Title: Candida albicans PDB1 Pyruvate dehydrogenase E1 component subunit beta

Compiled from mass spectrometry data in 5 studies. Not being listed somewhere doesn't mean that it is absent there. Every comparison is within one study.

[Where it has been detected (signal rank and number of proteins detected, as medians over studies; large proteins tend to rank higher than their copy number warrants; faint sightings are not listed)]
* cultured cells: #130 of 3600 (3 studies, 84 to 340)
* bone marrow-derived macrophages (Mus musculus with Candida albicans): #570 of 9300 (1 study)

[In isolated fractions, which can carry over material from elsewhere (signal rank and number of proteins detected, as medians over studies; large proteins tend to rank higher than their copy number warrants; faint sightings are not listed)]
* cultured cells, mitochondria: #46 of 2000 (1 study)